Title: ubp4 – Probable ubiquitin carboxyl-terminal hydrolase 4, Schizosaccharomyces pombe

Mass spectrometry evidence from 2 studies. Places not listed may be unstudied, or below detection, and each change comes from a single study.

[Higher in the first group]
  phosphate-free medium for 12 h vs before starvation, in Schizosaccharomyces pombe whole-cell lysates: 1.3-fold
  phosphate-free medium for 24 h vs before starvation, in Schizosaccharomyces pombe whole-cell lysates: 1.5-fold
  phosphate starvation for 12 h vs phosphate-replete medium, in culture medium of Schizosaccharomyces pombe cells grown in defined synthetic medium for 12 h: 2.9-fold (n=3)